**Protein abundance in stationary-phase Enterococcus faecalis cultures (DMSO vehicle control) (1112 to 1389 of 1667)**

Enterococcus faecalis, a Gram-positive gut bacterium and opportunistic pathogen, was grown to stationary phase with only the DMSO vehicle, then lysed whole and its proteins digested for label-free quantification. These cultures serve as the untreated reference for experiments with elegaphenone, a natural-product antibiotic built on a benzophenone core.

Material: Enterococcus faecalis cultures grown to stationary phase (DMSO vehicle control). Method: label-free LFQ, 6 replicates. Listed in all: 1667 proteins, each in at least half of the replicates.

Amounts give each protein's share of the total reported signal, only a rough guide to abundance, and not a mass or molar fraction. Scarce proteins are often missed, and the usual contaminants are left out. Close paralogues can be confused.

1112. EF_2664 (Phosphoglycerate mutase family protein) [32 ppm]
1113. EF_2962 (Sugar-binding transcriptional regulator, LacI family) [32 ppm]
1114. EF_3317 (Carboxylase, putative) [32 ppm]
1115. EF_2210 (Peptidase) [32 ppm]
1116. EF_0280 (Cation efflux family protein) [32 ppm]
1117. drrC (Daunorubicin resistance protein) [31 ppm]
1118. EF_1196 (Regulatory protein YycH-like domain-containing protein) [31 ppm]
1119. scpB (Segregation and condensation protein B) [31 ppm]
1120. EF_2505 (Cell wall surface anchor family protein) [31 ppm]
1121. EF_2446 (DNA polymerase III subunit delta) [31 ppm]
1122. EF_0805 (Amino acid ABC transporter, ATP-binding protein) [31 ppm]
1123. EF_1339 (Phage tail protein) [31 ppm]
1124. EF_0440 (Di-/tripeptide transporter) [30 ppm]
1125. EF_3132 (Transcriptional coactivator p15 (PC4) C-terminal domain-containing protein) [30 ppm, found in 4 of 6]
1126. EF_1255 (ABC transporter, ATP-binding protein) [30 ppm]
1127. EF_1221 (Spermidine/putrescine ABC transporter, spermidine/putrescine-binding protein) [30 ppm]
1128. EF_1965 (Transcriptional regulator, SorC family) [30 ppm]
1129. EF_1969 (Phosphomethylpyrimidine kinase, putative) [30 ppm]
1130. EF_2400 (RNA methyltransferase, TrmH family) [30 ppm]
1131. EF_3192 (Isochorismatase family protein) [30 ppm]
1132. EF_2085 (CAAX protease) [29 ppm]
1133. EF_2593 (ABC transporter, ATP-binding/permease protein) [29 ppm]
1134. EF_3278 (PucR family transcriptional regulator) [29 ppm]
1135. EF_0516 (Membrane protein, putative) [29 ppm]
1136. EF_2448 (ComE operon protein 2, putative) [29 ppm]
1137. EF_0786 (Tributyrin esterase, putative) [29 ppm]
1138. folP (Dihydropteroate synthase) [29 ppm]
1139. EF_2734 (Oxidoreductase, Gfo/Idh/MocA family) [29 ppm]
1140. folB (7,8-dihydroneopterin aldolase) [29 ppm]
1141. msrB (Peptide methionine sulfoxide reductase MsrB) [29 ppm]
1142. EF_2096 (Tail protein) [29 ppm]
1143. EF_0366 (DUF72 domain-containing protein) [29 ppm]
1144. EF_1710 (Transcriptional regulator, LysR family) [29 ppm]
1145. EF_0745 (Glyoxalase family protein) [29 ppm]
1146. rnpA (Ribonuclease P protein component) [29 ppm]
1147. EF_1491 (NrdI family protein) [29 ppm]
1148. EF_C0009 (Site-specific recombinase, resolvase family) [29 ppm]
1149. EF_1535 (DUF871 domain-containing protein) [28 ppm]
1150. yabA (Replication initiation control protein YabA) [28 ppm]
1151. cdd (Cytidine deaminase) [28 ppm]
1152. EF_1302 (Transcriptional regulator, putative) [28 ppm]
1153. EF_0742 (DUF1149 family protein) [28 ppm, found in 5 of 6]
1154. rpmG3 (Large ribosomal subunit protein bL33C) [28 ppm, found in 4 of 6]
1155. EF_3156 (Transcriptional regulator, GntR family) [28 ppm]
1156. ispF (2-C-methyl-D-erythritol 2,4-cyclodiphosphate synthase) [28 ppm]
1157. cobB (NAD-dependent protein deacetylase) [28 ppm]
1158. EF_0951 (Acetyltransferase, GNAT family) [27 ppm]
1159. EF_0261 (Septum formation initiator family protein) [27 ppm]
1160. folK (2-amino-4-hydroxy-6-hydroxymethyldihydropteridine pyrophosphokinase) [27 ppm]
1161. EF_1242 (Transcriptional regulator, GntR family) [27 ppm]
1162. EF_3055 (Uncharacterized protein) [27 ppm]
1163. EF_0179 (ABC transporter, permease protein) [27 ppm]
1164. EF_1268 (Cation-transporting ATPase, E1-E2 family) [27 ppm]
1165. coaD (Phosphopantetheine adenylyltransferase) [26 ppm]
1166. EF_2478 (TFIIB-type zinc ribbon-containing protein) [26 ppm]
1167. EF_0011 (Cyclic-di-AMP phosphodiesterase) [26 ppm]
1168. EF_2792 (AB hydrolase-1 domain-containing protein) [26 ppm]
1169. EF_2774 (HTH hxlR-type domain-containing protein) [26 ppm]
1170. EF_1771 (YigZ family protein) [26 ppm]
1171. EF_3191 (Lipase, putative) [26 ppm]
1172. EF_1867 (Permease, putative) [26 ppm]
1173. EF_1978 (Putative 3-methyladenine DNA glycosylase) [26 ppm]
1174. EF_B0058 (Site-specific recombinase, resolvase family) [26 ppm]
1175. EF_2671 (RelA/SpoT domain-containing protein) [25 ppm]
1176. EF_2260 (Uncharacterized protein) [25 ppm]
1177. cydB (Cytochrome d ubiquinol oxidase, subunit II) [25 ppm]
1178. EF_2441 (DUF47 domain-containing protein) [25 ppm]
1179. EF_0383 (Acyl-CoA synthetase FdrA) [25 ppm]
1180. EF_1259 (Hydrolase, haloacid dehalogenase-like family) [25 ppm]
1181. EF_A0071 (PemK family protein) [25 ppm]
1182. EF_3002 (Transcriptional regulator, MarR family) [25 ppm]
1183. EF_2458 (UPF0358 protein EF_2458) [25 ppm]
1184. EF_0539 (Phosphosugar-binding transcriptional regulator, RpiR family) [25 ppm]
1185. EF_2701 (Acetyltransferase, GNAT family) [25 ppm]
1186. EF_2049 (ABC transporter, permease protein, putative) [25 ppm]
1187. EF_0798 (DUF1700 domain-containing protein) [25 ppm]
1188. EF_2989 (Coenzyme A disulfide reductase) [25 ppm]
1189. EF_3054 (Lipoprotein, putative) [24 ppm]
1190. EF_1546 (LysM domain protein) [24 ppm]
1191. lipL (Lipoyl-[GcvH]:protein N-lipoyltransferase) [24 ppm]
1192. EF_2666 (Ribosomal RNA large subunit methyltransferase A, putative) [24 ppm]
1193. EF_2795 (LysM domain lipoprotein) [24 ppm]
1194. ebsB (Putative hydrolase EbsB) [24 ppm]
1195. EF_2906 (ABC transporter, permease protein) [24 ppm]
1196. EF_1366 (DUF218 domain-containing protein) [24 ppm]
1197. EF_0674 (Glycine betaine/carnitine/choline ABC transporter, ATP-binding protein) [24 ppm]
1198. EF_0669 (Polysaccharide biosynthesis family protein) [23 ppm]
1199. EF_1203 (Putative pre-16S rRNA nuclease) [23 ppm]
1200. EF_1123 (Phosphoesterase) [23 ppm]
1201. EF_3049 (Phosphosugar-binding transcriptional regulator, RpiR family, putative) [23 ppm]
1202. mgsA (Methylglyoxal synthase) [23 ppm]
1203. pyrK (Dihydroorotate dehydrogenase B (NAD(+)), electron transfer subunit) [23 ppm]
1204. EF_2020 (Uncharacterized protein) [23 ppm]
1205. coaE (Dephospho-CoA kinase) [23 ppm]
1206. acpS (Holo-[acyl-carrier-protein] synthase) [23 ppm]
1207. cysE (Serine acetyltransferase) [23 ppm]
1208. EF_1863 (Histidine kinase) [23 ppm]
1209. rnhB (Ribonuclease HII) [22 ppm]
1210. EF_0381 (Alpha/beta hydrolase fold-3 domain-containing protein) [22 ppm]
1211. EF_2544 (Transcriptional regulator, Cro/CI family) [22 ppm]
1212. pepT-2 (Peptidase T) [22 ppm]
1213. EF_0652 (Uncharacterized protein) [22 ppm]
1214. EF_0396 (AI-2E family transporter) [22 ppm]
1215. EF_3021 (DinB-like domain-containing protein) [22 ppm]
1216. EF_3176 (Membrane protein, putative) [22 ppm]
1217. egtUBC (Probable ergothioneine transporter EgtUBC) [22 ppm]
1218. EF_0253 (Aldehyde dehydrogenase) [22 ppm]
1219. EF_0682 (DNA repair exonuclease family protein) [22 ppm]
1220. cylM (CylM protein) [21 ppm]
1221. EF_0345 (Uncharacterized protein) [21 ppm]
1222. EF_1094 (Sortase family protein) [21 ppm]
1223. recD2 (ATP-dependent RecD-like DNA helicase) [21 ppm]
1224. EF_0842 (UPF0178 protein EF_0842) [21 ppm]
1225. EF_1950 (Fructosamine deglycase) [21 ppm]
1226. EF_2493 (Teichoic acid biosynthesis protein, putative) [21 ppm]
1227. EF_2183 (Transport permease protein) [21 ppm]
1228. EF_2757 (Iron export ABC transporter permease subunit FetB) [21 ppm, found in 4 of 6]
1229. EF_0501 (Lipoprotein, putative) [21 ppm]
1230. lacR (Lactose phosphotransferase system repressor LacR) [21 ppm]
1231. EF_2485 (Transport permease protein) [21 ppm]
1232. EF_0884 (Glycosyl hydrolase) [21 ppm]
1233. EF_0071 (Lipoprotein, putative) [21 ppm]
1234. EF_0638 (DUF1307 domain-containing protein) [21 ppm]
1235. EF_0677 (Phosphoglucomutase/phosphomannomutase family protein) [20 ppm]
1236. kdpB (Potassium-transporting ATPase ATP-binding subunit) [20 ppm]
1237. EF_1120 (Amino acid ABC transporter, ATP-binding protein) [20 ppm]
1238. EF_2207 (DNA-binding protein, Fis family) [20 ppm, found in 5 of 6]
1239. EF_0369 (Hydrolase, haloacid dehalogenase-like family) [20 ppm]
1240. queG (Epoxyqueuosine reductase) [20 ppm]
1241. EF_0890 (Uncharacterized protein) [20 ppm]
1242. EF_0271 (Glycosyl hydrolase, family 1) [20 ppm]
1243. EF_B0055 (Lipoprotein, putative) [20 ppm]
1244. EF_1711 (Carbonic anhydrase, putative) [20 ppm]
1245. EF_3058 (Phosphotyrosine protein phosphatase) [20 ppm]
1246. EF_1705 (Phosphate-binding protein) [20 ppm]
1247. EF_A0072 (PemI family protein) [20 ppm]
1248. EF_3329 (DNA-binding response regulator) [20 ppm]
1249. EF_0797 (DUF4097 domain-containing protein) [20 ppm]
1250. EF_3177 (Uncharacterized protein) [20 ppm]
1251. EF_1417 (Site-specific recombinase, phage integrase family) [20 ppm, found in 5 of 6]
1252. EF_2916 (Hydrolase, haloacid dehalogenase-like family) [20 ppm]
1253. EF_0860 (Membrane protein, putative) [20 ppm]
1254. EF_1298 (DUF1048 domain-containing protein) [19 ppm]
1255. EF_3184 (WxL domain-containing protein) [19 ppm]
1256. xseB (Exodeoxyribonuclease 7 small subunit) [19 ppm]
1257. EF_0339 (Major capsid protein, putative) [19 ppm]
1258. EF_2912 (Sensor histidine kinase) [19 ppm]
1259. EF_1907 (MaoC family protein) [19 ppm]
1260. EF_2043 (Site-specific recombinase, phage integrase family) [19 ppm]
1261. EF_B0054 (Uncharacterized protein) [19 ppm]
1262. EF_0352 (Uncharacterized protein) [19 ppm]
1263. EF_1677 (Lipoprotein, putative) [19 ppm]
1264. EF_A0066 (Type II toxin-antitoxin system RelE/ParE family toxin) [19 ppm]
1265. EF_2785 (FAD-dependent urate hydroxylase HpyO/Asp monooxygenase CreE-like FAD/NAD(P)-binding domain-containing protein) [19 ppm]
1266. EF_1680 (UPF0346 protein EF_1680) [19 ppm]
1267. EF_1945 (Membrane protein, putative) [19 ppm]
1268. EF_0986 (Cation transporter) [19 ppm]
1269. EF_3310 (Oxidoreductase, short chain dehydrogenase/reductase family) [19 ppm]
1270. EF_2176 (Glycosyl transferase, group 2 family protein) [19 ppm]
1271. maf (dTTP/UTP pyrophosphatase) [19 ppm]
1272. EF_1261 (Sensor histidine kinase) [19 ppm]
1273. EF_1724 (CBS domain protein) [18 ppm]
1274. EF_1105 (Uncharacterized protein) [18 ppm]
1275. bkdA (2-oxoisovalerate dehydrogenase subunit alpha) [18 ppm]
1276. sstT (Serine/threonine transporter SstT) [18 ppm]
1277. EF_1804 (PTS system, IIB component) [18 ppm]
1278. EF_2728 (Lipoprotein, putative) [18 ppm]
1279. EF_0929 (Amino acid permease family protein) [18 ppm]
1280. feoA (Ferrous iron transport protein A) [18 ppm]
1281. bkdD (Dihydrolipoyl dehydrogenase) [18 ppm]
1282. EF_0644 (Transcriptional regulator, LysR family) [18 ppm]
1283. EF_2466 (SpaA-like prealbumin fold domain-containing protein) [18 ppm]
1284. tcpF (NAD(+) hydrolase TcpF) [18 ppm]
1285. EF_0607 (ParB-like nuclease domain protein) [18 ppm]
1286. mipB (Transaldolase) [18 ppm]
1287. recF (DNA replication and repair protein RecF) [18 ppm]
1288. EF_0236 (Peptidase, M20/M25/M40 family) [18 ppm]
1289. ecfT (Energy-coupling factor transporter transmembrane protein EcfT) [18 ppm]
1290. EF_2040 (Transcriptional regulator, Cro/CI family) [18 ppm]
1291. kup (Probable potassium transport system protein Kup) [18 ppm]
1292. EF_0792 (Permease domain protein) [18 ppm]
1293. EF_2646 (Glycerate kinase, putative) [18 ppm]
1294. fsrA (Response regulator) [18 ppm]
1295. dtd (D-aminoacyl-tRNA deacylase) [17 ppm]
1296. EF_2661 (Diacylglycerol kinase catalytic domain protein) [17 ppm]
1297. EF_2680 (ABC transporter, ATP-binding/permease protein) [17 ppm]
1298. EF_0550 (Xylose repressor, putative) [17 ppm]
1299. EF_0300 (Membrane protein, putative) [17 ppm]
1300. EF_0571 (DNA-binding response regulator) [17 ppm]
1301. EF_2736 (Exonuclease) [17 ppm]
1302. galR (Galactose operon repressor galR) [17 ppm]
1303. EF_0862 (Glycine betaine/carnitine/choline ABC transporter, permease protein) [17 ppm]
1304. EF_0146 (Surface exclusion protein, putative) [17 ppm]
1305. EF_2146 (Membrane protein, putative) [17 ppm]
1306. EF_1157 (Peptidase, M20/M25/M40 family) [17 ppm]
1307. EF_3301 (DUF3114 domain-containing protein) [17 ppm]
1308. EF_3261 (Transcriptional regulator, AbrB family) [17 ppm]
1309. EF_0657 (Transcriptional regulator, DeoR family) [17 ppm]
1310. EF_0414 (Oxidoreductase, DadA family) [17 ppm, found in 5 of 6]
1311. EF_B0050 (Toxin ABC transporter, ATP-binding/permease protein) [17 ppm]
1312. galM (Aldose 1-epimerase) [17 ppm]
1313. EF_1574 (Na+/H+ antiporter, putative) [17 ppm]
1314. EF_3003 (Lipoprotein, putative) [17 ppm]
1315. EF_1490 (Uncharacterized protein) [17 ppm, found in 5 of 6]
1316. EF_2469 (Transcriptional regulator, Cro/CI family) [16 ppm]
1317. EF_0905 (Pentapeptide repeat family protein) [16 ppm]
1318. mgtE (Magnesium transporter MgtE) [16 ppm, found in 5 of 6]
1319. EF_0063 (Pheromone binding protein, putative) [16 ppm]
1320. nhaC-1 (Na+/H+ antiporter) [16 ppm]
1321. recU (Holliday junction resolvase RecU) [16 ppm]
1322. EF_0286 (Fibronectin-binding protein, putative) [16 ppm]
1323. EF_0336 (Uncharacterized protein) [16 ppm]
1324. EF_3306 (PTS system, sorbitol-specific IIBC components) [16 ppm]
1325. EF_0666 (Glyoxalase family protein) [16 ppm]
1326. EF_3290 (Sensor histidine kinase) [16 ppm]
1327. EF_0062 (5-nucleotidase family protein) [16 ppm]
1328. EF_1156 (Transcriptional regulator, GntR family) [16 ppm]
1329. EF_2208 (Phenazine biosynthesis protein PhzF family) [16 ppm]
1330. EF_1773 (Short chain dehydrogenase) [16 ppm]
1331. aadK (Aminoglycoside 6-adenylyltransferase) [16 ppm]
1332. EF_2789 (DUF910 family protein) [16 ppm, found in 5 of 6]
1333. EF_1023 (ABM domain-containing protein) [16 ppm]
1334. lspA (Lipoprotein signal peptidase) [16 ppm]
1335. EF_1359 (phosphoenolpyruvate--glycerone phosphotransferase) [16 ppm]
1336. EF_0943 (ABC transporter permease) [16 ppm]
1337. EF_0974 (NTP pyrophosphohydrolase MazG-like domain-containing protein) [15 ppm]
1338. EF_0150 (Membrane protein, putative) [15 ppm]
1339. EF_0259 (S4 RNA-binding domain protein) [15 ppm]
1340. EF_2417 (Transcriptional regulator, Fur family) [15 ppm]
1341. nadK (NAD kinase) [15 ppm]
1342. EF_3004 (Sulfate transporter family/STAS domain protein) [15 ppm]
1343. EF_3001 (Protease synthase and sporulation negative regulatory protein pai 1) [15 ppm]
1344. EF_1224 (Transcriptional regulator, Cro/CI family) [15 ppm]
1345. EF_2602 (AI-2E family transporter) [15 ppm]
1346. tmcAL (tRNA(Met) cytidine acetate ligase) [15 ppm]
1347. EF_0109 (ThiJ/PfpI family protein) [15 ppm]
1348. EF_C0002 (IS1216, transposase) [15 ppm]
1349. EF_0122 (Lipoprotein) [14 ppm]
1350. rbsK (Ribokinase) [14 ppm]
1351. EF_0405 (Hydrolase, haloacid dehalogenase-like family) [14 ppm]
1352. EF_2868 (Methyltransferase domain-containing protein) [14 ppm]
1353. msrA (Peptide methionine sulfoxide reductase MsrA) [14 ppm, found in 5 of 6]
1354. EF_2653 (Transcriptional regulator, Cro/CI family) [14 ppm]
1355. EF_3206 (Adhesion lipoprotein) [14 ppm]
1356. EF_2148 (Tetratricopeptide repeat protein) [14 ppm]
1357. EF_2282 (Uncharacterized protein) [14 ppm]
1358. EF_2178 (Membrane protein, putative) [14 ppm, found in 5 of 6]
1359. EF_0421 (Transcriptional regulator, MerR family) [14 ppm]
1360. EF_0467 (MgtC family protein) [14 ppm]
1361. EF_3052 (Uncharacterized protein) [14 ppm]
1362. EF_2594 (Transcriptional regulator, TetR family) [14 ppm]
1363. EF_2659 (QueT transporter family protein) [14 ppm]
1364. EF_3168 (YlbF family regulator) [14 ppm]
1365. EF_2976 (Pyridoxal phosphate-dependent enzyme, putative) [14 ppm]
1366. EF_0966 (Transcriptional regulator, MerR family) [14 ppm, found in 5 of 6]
1367. EF_2786 (DUF488 domain-containing protein) [14 ppm]
1368. EF_1025 (CBS domain protein) [13 ppm]
1369. EF_0407 (Transcriptional regulator, putative) [13 ppm]
1370. EF_0056 (ABC transporter, ATP-binding protein) [13 ppm]
1371. EF_2497 (ABC transporter, permease protein) [13 ppm]
1372. EF_1029 (Shikimate kinase) [13 ppm]
1373. EF_1086 (Spermine/spermidine acetyltransferase, putative) [13 ppm]
1374. EF_1187 (DUF1027 domain-containing protein) [13 ppm]
1375. EF_1979 (ATPase, AAA family) [13 ppm]
1376. EF_1322 (Membrane protein NfeD2 N-terminal transmembrane domain-containing protein) [13 ppm]
1377. ftsL (Cell division protein FtsL) [13 ppm]
1378. EF_1683 (Lipase/Acylhydrolase, putative) [13 ppm]
1379. EF_2966 (Transcriptional antiterminator, bglG family) [13 ppm]
1380. xerC (Tyrosine recombinase XerC) [13 ppm]
1381. EF_3133 (ASCH domain-containing protein) [13 ppm]
1382. EF_2935 (Xanthine/uracil permease family protein) [13 ppm]
1383. EF_1001 (S4 domain protein) [13 ppm]
1384. EF_0180 (ABC transporter, permease protein) [13 ppm]
1385. tadA (tRNA-specific adenosine deaminase) [13 ppm]
1386. EF_2426 (Transcriptional regulator, GntR family) [12 ppm]
1387. EF_1414 (Uncharacterized protein) [12 ppm]
1388. EF_2280 (ATP/GTP-binding protein) [12 ppm, found in 5 of 6]
1389. rnmV (Ribonuclease M5) [12 ppm]